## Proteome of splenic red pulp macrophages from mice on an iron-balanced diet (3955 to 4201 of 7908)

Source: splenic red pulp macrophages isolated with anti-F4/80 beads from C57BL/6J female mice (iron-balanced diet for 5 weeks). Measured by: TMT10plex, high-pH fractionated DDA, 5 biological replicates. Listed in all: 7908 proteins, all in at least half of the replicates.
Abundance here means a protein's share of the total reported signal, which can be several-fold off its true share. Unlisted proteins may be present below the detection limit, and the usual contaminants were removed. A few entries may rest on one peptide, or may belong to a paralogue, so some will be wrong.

* Cnot9 (CCR4-NOT transcription complex subunit 9)  47 ppm
* Stub1 (E3 ubiquitin-protein ligase CHIP)  47 ppm
* Elmsan1 (Protein Elmsan1)  47 ppm
* Lgals8 (Galectin)  47 ppm
* Vipas39 (Spermatogenesis-defective protein 39 homolog)  47 ppm
* Zfc3h1 (Protein Zfc3h1)  47 ppm
* Ino80 (Chromatin-remodeling ATPase INO80)  47 ppm
* Riok1 (Serine/threonine-protein kinase RIO1)  47 ppm
* Aftph (Aftiphilin)  47 ppm
* Itga5 (Integrin alpha-5)  47 ppm
* Phf8 (Histone lysine demethylase PHF8)  47 ppm
* Cdk19 (Cdc2l6 protein)  47 ppm
* Nop10 (H/ACA ribonucleoprotein complex subunit 3)  47 ppm
* Hbb-b1 (Hemoglobin subunit beta-1)  47 ppm
* Pnisr (Arginine/serine-rich protein PNISR)  47 ppm
* Nup43 (Nucleoporin Nup43)  47 ppm
* Mtpap (Poly(A) RNA polymerase, mitochondrial)  47 ppm
* Snx20 (Sorting nexin-20)  47 ppm
* Sf3b6 (Splicing factor 3B subunit 6)  47 ppm
* Fip1l1 (Pre-mRNA 3'-end-processing factor FIP1)  47 ppm
* Zw10 (Centromere/kinetochore protein zw10 homolog)  46 ppm
* Mrpl22 (Large ribosomal subunit protein uL22m)  46 ppm
* Rbx1 (E3 ubiquitin-protein ligase RBX1)  46 ppm
* Nkrf (NF-kappa-B-repressing factor)  46 ppm
* Rsbn1l (MCG120108, isoform CRA_a)  46 ppm
* Lamtor3 (Ragulator complex protein LAMTOR3)  46 ppm
* Cycs (Cytochrome c, somatic)  46 ppm
* Galnt12 (Polypeptide N-acetylgalactosaminyltransferase)  46 ppm
* Jmjd6 (Bifunctional arginine demethylase and lysyl-hydroxylase JMJD6)  46 ppm
* Elovl1 (Elongation of very long chain fatty acids protein)  46 ppm
* Mier1 (Mesoderm induction early response protein 1)  46 ppm
* Mob3a (MOB kinase activator 3A)  46 ppm
* Flnc (Filamin-C)  46 ppm
* Rpp30 (Ribonuclease P protein subunit p30)  46 ppm
* Mettl9 (Protein-L-histidine N-pros-methyltransferase)  46 ppm
* Irf9 (Interferon regulatory factor 9)  46 ppm
* Pip4p1 (Type 1 phosphatidylinositol 4,5-bisphosphate 4-phosphatase)  46 ppm
* Terf2ip (Telomeric repeat-binding factor 2-interacting protein 1)  46 ppm
* Nfatc2ip (NFATC2-interacting protein)  46 ppm
* Slc25a45 (Solute carrier family 25 member 45)  46 ppm
* Cstf2 (Cleavage stimulation factor subunit 2)  46 ppm
* Trmt10c (tRNA methyltransferase 10 homolog C)  46 ppm
* Amfr (E3 ubiquitin-protein ligase AMFR)  46 ppm
* Srek1 (Splicing regulatory glutamine/lysine-rich protein 1)  46 ppm
* Palm (Paralemmin-1)  46 ppm
* Pms2 (Mismatch repair endonuclease PMS2)  46 ppm
* Galnt10 (Polypeptide N-acetylgalactosaminyltransferase)  46 ppm
* Mrpl1 (Large ribosomal subunit protein uL1m)  46 ppm
* Cwf19l2 (CWF19-like protein 2)  46 ppm
* Epg5 (Ectopic P granules protein 5 homolog)  46 ppm
* Akap12 (A-kinase anchor protein 12)  46 ppm
* Pacsin1 (Protein kinase C and casein kinase substrate in neurons protein 1)  46 ppm
* Senp1 (Sentrin-specific protease 1)  46 ppm
* Atg2a (Autophagy-related protein 2 homolog A)  46 ppm
* Cd22 (B-cell receptor CD22)  46 ppm
* Unk (RING finger protein unkempt homolog)  46 ppm
* Fam162a (Protein FAM162A)  46 ppm
* Topbp1 (DNA topoisomerase 2-binding protein 1)  46 ppm
* Gdpgp1 (GDP-D-glucose phosphorylase 1)  46 ppm
* Stim2 (Stromal interaction molecule 2)  46 ppm
* Vkorc1l1 (Vitamin K epoxide reductase complex subunit 1-like protein 1)  46 ppm
* Mbd3 (Methyl-CpG-binding domain protein 3)  46 ppm
* Dvl2 (Segment polarity protein dishevelled homolog DVL-2)  46 ppm
* Gemin4 (Gem (Nuclear organelle) associated protein 4)  46 ppm
* Cactin (Cactin)  46 ppm
* Ankrd27 (Ankyrin repeat domain-containing protein 27)  45 ppm
* Ncoa7 (Nuclear receptor coactivator 7)  45 ppm
* Cog6 (Conserved oligomeric Golgi complex subunit 6)  45 ppm
* Clasrp (CLK4-associating serine/arginine rich protein)  45 ppm
* Fbxo22 (F-box only protein 22)  45 ppm
* Orc5 (Origin recognition complex subunit 5)  45 ppm
* Ankfn1 (Protein Ankfn1)  45 ppm
* Irf2 (Interferon regulatory factor 2)  45 ppm
* Des (Desmin)  45 ppm
* Gnpnat1 (Glucosamine 6-phosphate N-acetyltransferase)  45 ppm
* Enpp4 (Bis(5'-adenosyl)-triphosphatase enpp4)  45 ppm
* mt-Nd2 (NADH-ubiquinone oxidoreductase chain 2)  45 ppm
* Tmsb10 (Thymosin beta)  45 ppm
* Med13 (Mediator of RNA polymerase II transcription subunit 13)  45 ppm
* Mrpl2 (39S ribosomal protein L2, mitochondrial)  45 ppm
* Kng1 (Kininogen-1)  45 ppm
* Mysm1 (Deubiquitinase MYSM1)  45 ppm
* Kif20b (Kinesin-like protein KIF20B)  45 ppm
* E2f4 (Transcription factor E2F4)  45 ppm
* Nt5e (5' nucleotidase, ecto)  45 ppm
* Agfg1 (Arf-GAP domain and FG repeat-containing protein 1)  45 ppm
* Stx12 (Syntaxin-12)  45 ppm
* Slc14a1 (Urea transporter 1)  45 ppm
* Suz12 (Polycomb protein Suz12)  45 ppm
* Dpysl3 (Dihydropyrimidinase-related protein 3)  45 ppm
* Commd5 (COMM domain-containing protein 5)  45 ppm
* Oxnad1 (Oxidoreductase NAD-binding domain-containing protein 1)  45 ppm
* Lars2 (Probable leucine--tRNA ligase, mitochondrial)  45 ppm
* Pram1 (PML-RARA-regulated adapter molecule 1)  45 ppm
* Wdr73 (Integrator complex assembly factor WDR73)  45 ppm
* Rbm33 (RNA-binding protein 33)  45 ppm
* Dlg2 (Disks large homolog 2)  45 ppm
* Ahsa2 (Activator of 90 kDa heat shock protein ATPase homolog 2)  45 ppm
* Sbf2 (Myotubularin-related protein 13)  45 ppm
* Cisd3 (CDGSH iron-sulfur domain-containing protein 3, mitochondrial)  45 ppm
* Atpaf1 (ATP synthase mitochondrial F1 complex assembly factor 1)  45 ppm
* Coq9 (Ubiquinone biosynthesis protein COQ9, mitochondrial)  45 ppm
* Cep192 (Protein Cep192)  45 ppm
* Kdm1b (Lysine-specific histone demethylase 1B)  45 ppm
* Zfp62 (Zinc finger protein 62)  45 ppm
* Pde1b (Dual specificity calcium/calmodulin-dependent 3',5'-cyclic nucleotide phosphodiesterase 1B)  45 ppm
* Scyl1 (N-terminal kinase-like protein)  45 ppm
* Vps4a (Vacuolar protein sorting-associated protein 4A)  45 ppm
* Bcl10 (B-cell leukemia/lymphoma 10)  45 ppm
* Rpf2 (MCG1407, isoform CRA_a)  45 ppm
* C5ar1 (C5a anaphylatoxin chemotactic receptor 1)  44 ppm
* Tgfbr2 (TGF-beta receptor type-2)  44 ppm
* Mrpl15 (Large ribosomal subunit protein uL15m)  44 ppm
* Calcoco1 (Calcium-binding and coiled-coil domain-containing protein 1)  44 ppm
* Qtrt1 (Queuine tRNA-ribosyltransferase catalytic subunit 1)  44 ppm
* Ighg3 (Protein Ighg3)  44 ppm
* Kdm3a (Lysine-specific demethylase 3A)  44 ppm
* Rsbn1 (Lysine-specific demethylase 9)  44 ppm
* Naxe (NAD(P)H-hydrate epimerase)  44 ppm
* Frmd8 (FERM domain-containing protein 8)  44 ppm
* Slc44a1 (Choline transporter-like protein 1)  44 ppm
* Dmxl2 (DmX-like protein 2)  44 ppm
* Pcbp2 (Poly(rC)-binding protein 2)  44 ppm
* Scamp1 (Secretory carrier membrane protein 1)  44 ppm
* Rrm2 (Ribonucleoside-diphosphate reductase subunit M2)  44 ppm
* Itgb5 (Integrin beta)  44 ppm
* Tubb4b (Tubulin beta-4B chain)  44 ppm
* Mppe1 (Metallophosphoesterase 1)  44 ppm
* Nedd1 (Protein NEDD1)  44 ppm
* Ndufa1 (NADH dehydrogenase [ubiquinone] 1 alpha subcomplex subunit 1)  44 ppm
* Lyz2 (Lysozyme C-2)  44 ppm
* Mindy2 (Ubiquitin carboxyl-terminal hydrolase MINDY-2)  44 ppm
* Tmtc3 (MCG142017, isoform CRA_a)  44 ppm
* Abhd10 (Palmitoyl-protein thioesterase ABHD10, mitochondrial)  44 ppm
* Mfn2 (Mitofusin-2)  44 ppm
* Gpalpp1 (GPALPP motifs-containing protein 1)  44 ppm
* Exosc1 (Exosome complex component CSL4)  44 ppm
* Ap1s1 (AP-1 complex subunit sigma-1A)  44 ppm
* Edem3 (alpha-1,2-Mannosidase)  44 ppm
* Fcgrt (IgG receptor FcRn large subunit p51)  44 ppm
* Nrp1 (Neuropilin-1)  44 ppm
* Trnau1ap (tRNA selenocysteine 1-associated protein 1)  44 ppm
* Rab12 (Ras-related protein Rab-12)  44 ppm
* Tbc1d9 (TBC1 domain family member 9)  44 ppm
* Map3k20 (Mitogen-activated protein kinase kinase kinase 20)  44 ppm
* Psme3ip1 (PSME3-interacting protein)  44 ppm
* Znf598 (E3 ubiquitin-protein ligase ZNF598)  44 ppm
* Edc3 (Enhancer of mRNA-decapping protein 3)  44 ppm
* Traf3ip3 (TRAF3 interacting protein 3)  44 ppm
* Rspry1 (RING finger and SPRY domain-containing protein 1)  44 ppm
* Dad1 (Dolichyl-diphosphooligosaccharide--protein glycosyltransferase subunit DAD1)  44 ppm
* Kif13a (Kinesin-like protein KIF13A)  43 ppm
* Aph1a (Gamma-secretase subunit APH-1A)  43 ppm
* Vps28 (Vacuolar protein sorting-associated protein 28 homolog)  43 ppm
* Ints2 (Integrator complex subunit 2)  43 ppm
* Ighg2c (Protein Ighg2c)  43 ppm
* Mfap1 (Microfibrillar-associated protein 1)  43 ppm
* Grwd1 (Glutamate-rich WD repeat-containing protein 1)  43 ppm
* Fam50a (Protein FAM50A)  43 ppm
* Pfdn5 (Prefoldin subunit 5)  43 ppm
* Emc8 (ER membrane protein complex subunit 8)  43 ppm
* Med27 (Mediator of RNA polymerase II transcription subunit 27)  43 ppm
* Agfg2 (Arf-GAP domain and FG repeat-containing protein 2)  43 ppm
* Rin2 (Ras and Rab interactor 2)  43 ppm
* Srpk2 (SRSF protein kinase 2)  43 ppm
* Plin2 (Perilipin-2)  43 ppm
* Gigyf1 (GRB10-interacting GYF protein 1)  43 ppm
* Sde2 (Splicing regulator SDE2)  43 ppm
* H1-3 (Histone H1.3)  43 ppm
* Prkx (cAMP-dependent protein kinase catalytic subunit PRKX)  43 ppm
* Tnfaip3 (Tumor necrosis factor alpha-induced protein 3)  43 ppm
* Ranbp10 (Ran-binding protein 10)  43 ppm
* Cebpz (CCAAT/enhancer-binding protein zeta)  43 ppm
* Spata13 (Spermatogenesis-associated protein 13)  43 ppm
* Ube3b (Ubiquitin-protein ligase E3B)  43 ppm
* Atad1 (Outer mitochondrial transmembrane helix translocase)  43 ppm
* Atxn3 (Ataxin 3)  43 ppm
* Ssr3 (Translocon-associated protein subunit gamma)  43 ppm
* Slc35e1 (Solute carrier family 35 member E1)  43 ppm
* Itpa (Inosine triphosphate pyrophosphatase)  43 ppm
* Smek1 (Serine/threonine-protein phosphatase 4 regulatory subunit 3A)  43 ppm
* Atp2a1 (Sarcoplasmic/endoplasmic reticulum calcium ATPase 1)  43 ppm
* Vti1b (Vesicle transport through interaction with t-SNAREs 1B homolog)  43 ppm
* Fdx1 (Adrenodoxin, mitochondrial)  43 ppm
* Endog (Endonuclease G, mitochondrial)  43 ppm
* Rps6ka4 (Ribosomal protein S6 kinase alpha-4)  43 ppm
* Ndufa11 (NADH dehydrogenase [ubiquinone] 1 alpha subcomplex subunit 11)  43 ppm
* Lancl2 (LanC-like protein 2)  43 ppm
* Chchd6 (MICOS complex subunit)  43 ppm
* Tle3 (Transducin-like enhancer protein 3)  43 ppm
* Rbm27 (RNA-binding protein 27)  43 ppm
* Crispld2 (Cysteine-rich secretory protein LCCL domain-containing 2)  43 ppm
* Cip2a (Protein C330027C09Rik)  43 ppm
* Il27ra (Interleukin-27 receptor subunit alpha)  43 ppm
* Herc1 (Protein Herc1)  43 ppm
* Nudt3 (Diphosphoinositol polyphosphate phosphohydrolase 1)  43 ppm
* Nfyb (Nuclear transcription factor Y subunit beta)  43 ppm
* Gosr2 (Golgi SNAP receptor complex member 2)  43 ppm
* Fry (Protein furry homolog)  43 ppm
* Tnks1bp1 (182 kDa tankyrase-1-binding protein)  43 ppm
* Stard3 (START domain containing 3, isoform CRA_c)  43 ppm
* Uros (Uroporphyrinogen-III synthase)  42 ppm
* Zfp869 (Protein Zfp869)  42 ppm
* Alkbh5 (RNA demethylase ALKBH5)  42 ppm
* Paip1 (Polyadenylate-binding protein-interacting protein 1)  42 ppm
* Ergic3 (Endoplasmic reticulum-Golgi intermediate compartment protein 3)  42 ppm
* Tgs1 (Trimethylguanosine synthase)  42 ppm
* Atp6ap1 (ATPase, H+ transporting, lysosomal accessory protein)  42 ppm
* Ap5m1 (AP-5 complex subunit mu-1)  42 ppm
* Znf668 (Zinc finger protein 668)  42 ppm
* Hspg2 (Basement membrane-specific heparan sulfate proteoglycan core protein)  42 ppm
* Treml4 (Trem-like transcript 4 protein)  42 ppm
* Comtd1 (Catechol O-methyltransferase domain-containing protein 1)  42 ppm
* Arrdc1 (Arrestin domain-containing protein 1)  42 ppm
* Glrx (Glutaredoxin, isoform CRA_a)  42 ppm
* Urod (Uroporphyrinogen decarboxylase)  42 ppm
* Pts (6-pyruvoyl tetrahydrobiopterin synthase)  42 ppm
* Ireb2 (Iron-responsive element-binding protein 2)  42 ppm
* Sh3glb2 (Endophilin-B2)  42 ppm
* Brd1 (Bromodomain-containing protein 1)  42 ppm
* Nxt1 (NTF2-related export protein 1)  42 ppm
* Arhgef11 (Protein Arhgef11)  42 ppm
* Cetn3 (Centrin-3)  42 ppm
* Banf1 (Barrier-to-autointegration factor)  42 ppm
* Tmem208 (Transmembrane protein 208)  42 ppm
* Iscu (Iron-sulfur cluster assembly enzyme ISCU)  42 ppm
* Cab39l (Calcium-binding protein 39-like)  42 ppm
* Thtpa (Thiamine-triphosphatase)  42 ppm
* Ap4m1 (AP-4 complex subunit mu-1)  42 ppm
* Clpb (Caseinolytic peptidase B protein homolog)  42 ppm
* Myh11 (Myosin-11)  42 ppm
* Bst2 (Bone marrow stromal antigen 2)  42 ppm
* Cask (Peripheral plasma membrane protein CASK)  42 ppm
* Shpk (Sedoheptulokinase)  42 ppm
* Cdyl (Chromodomain Y-like protein)  42 ppm
* Niban2 (Protein Niban 2)  42 ppm
* Abcb10 (ATP-binding cassette sub-family B member 10, mitochondrial)  42 ppm
* Nfx1 (Transcriptional repressor NF-X1)  42 ppm
* Dnajb6 (DnaJ homolog subfamily B member 6)  42 ppm
* Ccdc18 (Coiled-coil domain-containing protein 18)  42 ppm
* Cobll1 (Cordon-bleu protein-like 1)  42 ppm
* Lclat1 (Lclat1 protein)  42 ppm
* Gdap2 (Ganglioside-induced differentiation-associated protein 2)  42 ppm
* Kansl3 (KAT8 regulatory NSL complex subunit 3)  42 ppm
* Trio (Triple functional domain protein)  42 ppm
* Trip4 (Activating signal cointegrator 1)  42 ppm
* Zfp871 (Protein Zfp871)  42 ppm